== Saccharomyces cerevisiae YPL067C Uncharacterized protein YPL067C ==

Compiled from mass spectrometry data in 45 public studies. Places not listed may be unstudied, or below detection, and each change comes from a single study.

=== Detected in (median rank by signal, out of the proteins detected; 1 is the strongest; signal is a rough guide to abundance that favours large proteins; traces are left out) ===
- cultured cells | #1600 of 3500 (41 studies, middle half 1300 to 2000)

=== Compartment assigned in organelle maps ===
- cytosol | yeast cells

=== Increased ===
- wild-type Saccharomyces cerevisiae cells grown in SCD medium; tunicamycin (4 h) vs untreated: 2.4x (n=4)
- wild-type Saccharomyces cerevisiae cells grown in SCD medium; tunicamycin (4 h) vs untreated, in rpn4 deletion cells: 1.6x (n=4)
- BY4741 yeast cells; NatB catalytic subunit (naa20) knockout vs wild type, both in synthetic complete medium at 30 °C: 1.8x (n=4)
- BY4741 yeast cells; NatA knockout vs wild type, both grown on glycerol: 2x (n=3)
- chromatin fraction of alpha-factor G1-arrested Saccharomyces cerevisiae cells; Zeocin vs untreated, in wild-type cells: 1.3x (n=3)
- Saccharomyces cerevisiae cells; 42 °C for 60 min vs 25 °C, Hsf1-depleted Msn2/4-deleted cells: quantified only in Mutant pellet 42C (n=3)
- Saccharomyces cerevisiae cells; 37 °C for 60 min vs 25 °C, Hsf1-depleted Msn2/4-deleted cells: quantified only in Mutant pellet 37C (n=3)
- whole cells of Saccharomyces cerevisiae strain BY4741; oleate vs glucose as carbon source: 2x (n=4)
- mitochondria isolated from Saccharomyces cerevisiae YPH499 cells; 37 °C vs 23 °C in wild type: 3.4x (n=4)

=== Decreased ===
- Saccharomyces cerevisiae chemostat cultures at dilution rate 0.2 per hour; nitrogen limitation (C/N 30) vs carbon limitation: 1.4x (n=2)
- Saccharomyces cerevisiae chemostat cultures at dilution rate 0.2 per hour; nitrogen limitation (C/N 50) vs carbon limitation: 1.6x (n=2)
- Saccharomyces cerevisiae chemostat cultures at dilution rate 0.2 per hour; nitrogen limitation (C/N 115) vs carbon limitation: 1.7x (n=2)